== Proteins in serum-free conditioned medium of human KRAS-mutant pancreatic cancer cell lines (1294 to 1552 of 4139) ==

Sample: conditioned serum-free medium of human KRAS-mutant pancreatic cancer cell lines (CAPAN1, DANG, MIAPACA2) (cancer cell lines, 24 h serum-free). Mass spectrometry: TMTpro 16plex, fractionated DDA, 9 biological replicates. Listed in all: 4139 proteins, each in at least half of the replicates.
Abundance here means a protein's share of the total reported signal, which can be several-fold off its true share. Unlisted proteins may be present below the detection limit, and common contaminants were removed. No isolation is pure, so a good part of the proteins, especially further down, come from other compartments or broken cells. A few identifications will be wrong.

Rank	Gene	Protein id	Share (%)	Usual location
1294	ARHGAP18	Q8N392	0.019	cytoplasm
1295	ANXA4	P09525	0.019	zymogen granule membrane
1296	CZIB	Q9NWV4	0.019	
1297	ZC3HAV1	Q7Z2W4	0.019	cytoplasm and nucleus
1298	WASF2	Q9Y6W5	0.019	cytoplasm and cytoskeleton
1299	PYM1	Q9BRP8	0.019	cytoplasm and nucleus
1300	CDC73	Q6P1J9	0.019	nucleus
1301	CPSF1	Q10570	0.019	nucleus and nucleoplasm
1302	ARPC1A	Q92747	0.019	cytoplasm and cytoskeleton
1303	PHF5A	Q7RTV0	0.019	nucleus
1304	MSLN	Q13421	0.019	cell membrane and Golgi
1305	ESD	P10768	0.019	cytoplasm and cytoplasmic vesicle
1306	GALNS	P34059	0.019	lysosome
1307	CHMP4B	Q9H444	0.019	cytoplasm and cytosol
1308	CBX5	P45973	0.019	nucleus and chromosome
1309	GALNT5	Q7Z7M9	0.019	Golgi
1310	YAP1	P46937	0.019	cytoplasm and nucleus
1311	PDS5B	Q9NTI5	0.019	nucleus
1312	CCDC86	Q9H6F5	0.019	nucleus and chromosome
1313	PNPT1	Q8TCS8	0.019	cytoplasm and mitochondrion
1314	NBL1	P41271	0.019	secreted
1315	RBBP6	Q7Z6E9	0.019	nucleus and nucleolus
1316	PRKAR1A	P10644	0.019	cell membrane
1317	CYFIP1	Q7L576	0.019	cytoplasm and perinuclear region
1318	CPE	P16870	0.019	cytoplasmic vesicle and secretory vesicle
1319	TRA2B	P62995	0.019	nucleus
1320	PARP4	Q9UKK3	0.019	cytoplasm and nucleus
1321	DHX36	Q9H2U1	0.019	nucleus and cytoplasm
1322	TBCB	Q99426	0.019	cytoplasm and cytoskeleton
1323	SVEP1	Q4LDE5	0.019	secreted and nucleus
1324	PPP1R2	P41236	0.019	
1325	MMP3	P08254	0.019	secreted and extracellular space
1326	PIR	O00625	0.019	nucleus and cytoplasm
1327	IMPA1	P29218	0.019	cytoplasm
1328	DST	Q03001	0.019	cytoplasm and cytoskeleton
1329	XPO5	Q9HAV4	0.019	nucleus and cytoplasm
1330	SYAP1	Q96A49	0.019	cytoplasm and perinuclear region
1331	POLR1G	O15446	0.019	nucleus and nucleolus
1332	SORL1	Q92673	0.019	Golgi and endosome membrane
1333	HDAC2	Q92769	0.019	nucleus and cytoplasm
1334	DAZAP1	Q96EP5	0.019	cytoplasm and nucleus
1335	PXN	P49023	0.019	cytoplasm and cytoskeleton
1336	BAG2	O95816	0.019	
1337	TRIM29	Q14134	0.019	cytoplasm and lysosome
1338	EIF6	P56537	0.019	cytoplasm and nucleus
1339	SRP68	Q9UHB9	0.019	cytoplasm and nucleus
1340	DNAJC3	Q13217	0.019	endoplasmic reticulum
1341	IGFBP5	P24593	0.019	secreted and cytoplasm
1342	CLEC11A	Q9Y240	0.019	cytoplasm and secreted
1343	CCAR1	Q8IX12	0.019	cytoplasm and perinuclear region
1344	PPP6C	O00743	0.018	mitochondrion and cytoplasm
1345	SRM	P19623	0.018	
1346	B3GNT3	Q9Y2A9	0.018	Golgi
1347	GAL	P22466	0.018	secreted
1348	COPS2	P61201	0.018	cytoplasm and nucleus
1349	CBX1	P83916	0.018	nucleus
1350	BLVRB	P30043	0.018	cytoplasm
1351	MMP14	P50281	0.018	cell membrane and melanosome
1352	ANXA11	P50995	0.018	cytoplasm and melanosome
1353	HLA-A	P04439	0.018	cell membrane and endoplasmic reticulum
1354	HIBCH	Q6NVY1	0.018	mitochondrion
1355	THOC2	Q8NI27	0.018	nucleus and cytoplasm
1356	RAD21	O60216	0.018	nucleus and chromosome
1357	C9orf78	Q9NZ63	0.018	nucleus and chromosome
1358	ITGA3	P26006	0.018	cell membrane and cell projection
1359	RPL38	P63173	0.018	cytoplasm
1360	UBLCP1	Q8WVY7	0.018	nucleus
1361	HMGN4	O00479	0.018	nucleus
1362	ADAM17	P78536	0.018	cell membrane
1363	TATDN1	Q6P1N9	0.018	nucleus
1364	AASDHPPT	Q9NRN7	0.018	cytoplasm and cytosol
1365	MRPL12	P52815	0.018	mitochondrion
1366	AP3D1	O14617	0.018	cytoplasm and Golgi
1367	NIF3L1	Q9GZT8	0.018	cytoplasm and nucleus
1368	HGS	O14964	0.018	cytoplasm and early endosome membrane
1369	GCLC	P48506	0.018	
1370	ACO2	Q99798	0.018	mitochondrion
1371	SRPX2	O60687	0.018	secreted and cytoplasm
1372	TBL1XR1	Q9BZK7	0.018	nucleus
1373	SRSF2	Q01130	0.018	nucleus and nucleoplasm
1374	CSF1	P09603	0.018	cell membrane and secreted
1375	PTPA	Q15257	0.018	cytoplasm and nucleus
1376	CNN2	Q99439	0.018	
1377	RPS20	P60866	0.018	cytoplasm
1378	MMP10	P09238	0.018	secreted and extracellular space
1379	NMI	Q13287	0.018	cytoplasm and nucleus
1380	ACACA	Q13085	0.018	cytoplasm and cytosol
1381	BCAM	P50895	0.018	cell membrane
1382	RNF20	Q5VTR2	0.018	nucleus
1383	SMNDC1	O75940	0.018	nucleus and cajal body
1384	NENF	Q9UMX5	0.018	secreted and extracellular space
1385	AP3B1	O00203	0.018	cytoplasmic vesicle and clathrin-coated vesicle membrane
1386	HMCN1	Q96RW7	0.018	secreted and extracellular space
1387	CGREF1	Q99674	0.018	secreted
1388	PDGFC	Q9NRA1	0.018	cytoplasm and cytosol
1389	ENSA	O43768	0.017	cytoplasm
1390	DDB2	Q92466	0.017	nucleus and chromosome
1391	TOMM70	O94826	0.017	mitochondrion
1392	SRPX	P78539	0.017	cell surface
1393	TRAPPC3	O43617	0.017	Golgi and endoplasmic reticulum
1394	CKMT1A	P12532	0.017	mitochondrion
1395	RBM3	P98179	0.017	nucleus and cytoplasm
1396	TUBB6	Q9BUF5	0.017	cytoplasm and cytoskeleton
1397	CCDC50	Q8IVM0	0.017	cytoplasm
1398	OAF	Q86UD1	0.017	
1399	GYS1	P13807	0.017	
1400	COX6B1	P14854	0.017	mitochondrion
1401	CNOT1	A5YKK6	0.017	cytoplasm and p-body
1402	CTNNBL1	Q8WYA6	0.017	nucleus and cytoplasm
1403	AIMP2	Q13155	0.017	cytoplasm and cytosol
1404	ADI1	Q9BV57	0.017	cytoplasm and nucleus
1405	VAPB	O95292	0.017	endoplasmic reticulum
1406	ZC3H4	Q9UPT8	0.017	chromosome
1407	PCBP2	Q15366	0.017	nucleus and cytoplasm
1408	RPLP1	P05386	0.017	
1409	RPL37	P61927	0.017	cytoplasm
1410	SUMO1	P63165	0.017	nucleus and cytoplasm
1411	LSM2	Q9Y333	0.017	nucleus
1412	SRP72	O76094	0.017	cytoplasm and endoplasmic reticulum
1413	SDC1	P18827	0.017	membrane and secreted
1414	FKBP5	Q13451	0.017	cytoplasm and nucleus
1415	FIP1L1	Q6UN15	0.017	nucleus
1416	UCHL3	P15374	0.017	cytoplasm
1417	NSRP1	Q9H0G5	0.017	nucleus
1418	MDC1	Q14676	0.017	nucleus and chromosome
1419	RIF1	Q5UIP0	0.017	nucleus and chromosome
1420	PLRG1	O43660	0.017	nucleus
1421	COL6A2	P12110	0.017	secreted and extracellular space
1422	RPIA	P49247	0.017	
1423	CSRP1	P21291	0.017	nucleus
1424	FGFBP1	Q14512	0.017	secreted and extracellular space
1425	EPHA4	P54764	0.017	cell membrane and cell projection
1426	STC2	O76061	0.017	secreted
1427	KYNU	Q16719	0.017	cytoplasm and cytosol
1428	TWF1	Q12792	0.017	cytoplasm and cytoskeleton
1429	HCLS1	P14317	0.016	membrane and cytoplasm
1430	CHST14	Q8NCH0	0.016	Golgi
1431	RAE1	P78406	0.016	cytoplasm and nucleus
1432	CARM1	Q86X55	0.016	nucleus and cytoplasm
1433	PPME1	Q9Y570	0.016	
1434	CNPY2	Q9Y2B0	0.016	endoplasmic reticulum
1435	RRP9	O43818	0.016	nucleus and nucleolus
1436	SNX12	Q9UMY4	0.016	membrane
1437	PEA15	Q15121	0.016	cytoplasm
1438	FOXK1	P85037	0.016	nucleus and cytoplasm
1439	NAPA	P54920	0.016	cell membrane
1440	PODXL	O00592	0.016	apical cell membrane and cell projection
1441	PURA	Q00577	0.016	nucleus
1442	ATP5IF1	Q9UII2	0.016	mitochondrion
1443	ANXA3	P12429	0.016	
1444	RARRES1	P49788	0.016	membrane and secreted
1445	SRRM1	Q8IYB3	0.016	nucleus
1446	CAV1	Q03135	0.016	Golgi and cell membrane
1447	SRSF11	Q05519	0.016	nucleus
1448	AGL	P35573	0.016	cytoplasm
1449	DNASE2	O00115	0.016	lysosome
1450	MUC5AC	P98088	0.016	secreted
1451	NME1	P15531	0.016	cytoplasm and nucleus
1452	PTER	Q96BW5	0.016	cytoplasm and cytosol
1453	THBS3	P49746	0.016	
1454	TRMT6	Q9UJA5	0.016	nucleus
1455	GUSB	P08236	0.016	lysosome
1456	H1-0	P07305	0.016	nucleus and chromosome
1457	GIPC1	O14908	0.016	cytoplasm and membrane
1458	SLTM	Q9NWH9	0.016	nucleus
1459	DCUN1D1	Q96GG9	0.016	nucleus and cytoplasm
1460	SEPHS1	P49903	0.016	cell membrane and nucleus
1461	COPZ1	P61923	0.016	cytoplasm and Golgi
1462	VWA1	Q6PCB0	0.016	secreted and extracellular space
1463	HTATSF1	O43719	0.016	nucleus and chromosome
1464	USP9X	Q93008	0.016	cytoplasm and cytosol
1465	CPOX	P36551	0.016	mitochondrion
1466	FTL	P02792	0.016	cytoplasmic vesicle and autophagosome
1467	GNAS	Q5JWF2	0.016	cell membrane and apical cell membrane
1468	HEXIM1	O94992	0.016	nucleus and cytoplasm
1469	PICALM	Q13492	0.016	cell membrane and membrane
1470	L1CAM	P32004	0.016	cell membrane and cell projection
1471	RBM39	Q14498	0.016	nucleus
1472	CPA4	Q9UI42	0.016	secreted
1473	COPS6	Q7L5N1	0.016	nucleus and cytoplasm
1474	LTBP4	Q8N2S1	0.016	secreted and extracellular space
1475	NPTX1	Q15818	0.016	secreted and cytoplasmic vesicle
1476	SNRPD1	P62314	0.016	cytoplasm and cytosol
1477	RAB11FIP1	Q6WKZ4	0.016	recycling endosome and cytoplasmic vesicle
1478	MFAP1	P55081	0.016	nucleus
1479	RBBP5	Q15291	0.016	nucleus
1480	H1-4	P10412	0.016	nucleus and chromosome
1481	PPIL4	Q8WUA2	0.016	nucleus
1482	AIP	O00170	0.016	cytoplasm
1483	PTGFRN	Q9P2B2	0.016	endoplasmic reticulum and Golgi
1484	UNC45A	Q9H3U1	0.016	cytoplasm and perinuclear region
1485	FTH1	P02794	0.015	cytoplasm and lysosome
1486	SHTN1	A0MZ66	0.015	perikaryon and cell projection
1487	LSM14A	Q8ND56	0.015	cytoplasm and p-body
1488	HS3ST1	O14792	0.015	Golgi
1489	HSPA4L	O95757	0.015	cytoplasm and nucleus
1490	PPWD1	Q96BP3	0.015	nucleus
1491	BCAT2	O15382	0.015	mitochondrion
1492	MINPP1	Q9UNW1	0.015	endoplasmic reticulum and secreted
1493	PSMD9	O00233	0.015	
1494	SULF2	Q8IWU5	0.015	endoplasmic reticulum and Golgi
1495	NEO1	Q92859	0.015	cell membrane
1496	OXCT1	P55809	0.015	mitochondrion
1497	AXL	P30530	0.015	cell membrane
1498	CRTAP	O75718	0.015	secreted and extracellular space
1499	BAIAP2L1	Q9UHR4	0.015	cytoplasm and cytoskeleton
1500	CAPS	Q13938	0.015	cytoplasm
1501	TPM2	P07951	0.015	cytoplasm and cytoskeleton
1502	NECTIN2	Q92692	0.015	cell membrane
1503	GALNT10	Q86SR1	0.015	Golgi
1504	KRT20	P35900	0.015	cytoplasm
1505	BYSL	Q13895	0.015	cytoplasm and nucleus
1506	COX5B	P10606	0.015	mitochondrion
1507	PFKL	P17858	0.015	cytoplasm
1508	FBLN1	P23142	0.015	secreted and extracellular space
1509	HEBP1	Q9NRV9	0.015	cytoplasm
1510	CD55	P08174	0.015	cell membrane and secreted
1511	IDI1	Q13907	0.015	peroxisome
1512	PLBD1	Q6P4A8	0.015	lysosome
1513	PRPF31	Q8WWY3	0.015	nucleus and cajal body
1514	AP1M1	Q9BXS5	0.015	Golgi and cytoplasmic vesicle
1515	ATXN10	Q9UBB4	0.015	cytoplasm and perinuclear region
1516	RANBP3	Q9H6Z4	0.015	cytoplasm and nucleus
1517	PPP1R18	Q6NYC8	0.015	cytoplasm and cytoskeleton
1518	IMPDH1	P20839	0.015	cytoplasm and nucleus
1519	POLR2H	P52434	0.015	nucleus and nucleolus
1520	IPO4	Q8TEX9	0.015	cytoplasm and nucleus
1521	TMEM132A	Q24JP5	0.015	Golgi and endoplasmic reticulum
1522	SZRD1	Q7Z422	0.015	
1523	GTPBP4	Q9BZE4	0.015	nucleus and nucleolus
1524	PPA2	Q9H2U2	0.015	mitochondrion
1525	LPP	Q93052	0.015	nucleus and cytoplasm
1526	DNAJC2	Q99543	0.015	nucleus and cytoplasm
1527	CHMP4A	Q9BY43	0.015	cytoplasmic vesicle membrane and late endosome membrane
1528	GNPNAT1	Q96EK6	0.015	Golgi and endosome membrane
1529	UBXN1	Q04323	0.015	cytoplasm
1530	RAD23A	P54725	0.015	nucleus
1531	ZNF185	O15231	0.015	cytoplasm and cytoskeleton
1532	TFPI2	P48307	0.015	secreted
1533	RBBP7	Q16576	0.015	nucleus
1534	KIFBP	Q96EK5	0.015	cytoplasm and cytoskeleton
1535	TKFC	Q3LXA3	0.015	
1536	AEBP1	Q8IUX7	0.015	secreted and cytoplasm
1537	KRR1	Q13601	0.015	nucleus and nucleolus
1538	HYPK	Q9NX55	0.015	nucleus and cytoplasm
1539	SPATS2L	Q9NUQ6	0.015	cytoplasm and nucleus
1540	PAF1	Q8N7H5	0.015	nucleus
1541	PSMD8	P48556	0.015	
1542	PRKACA	P17612	0.015	cytoplasm and cell membrane
1543	FAM50A	Q14320	0.015	nucleus
1544	SEPTIN11	Q9NVA2	0.015	cytoplasm and cytoskeleton
1545	GFUS	Q13630	0.014	
1546	SLC1A5	Q15758	0.014	cell membrane and melanosome
1547	SEC16A	O15027	0.014	endoplasmic reticulum and Golgi
1548	PPIE	Q9UNP9	0.014	nucleus
1549	PEX19	P40855	0.014	cytoplasm and peroxisome
1550	LRPAP1	P30533	0.014	rough endoplasmic reticulum lumen and endoplasmic reticulum
1551	PITHD1	Q9GZP4	0.014	cytoplasm
1552	SERPINI1	Q99574	0.014	secreted and cytoplasmic vesicle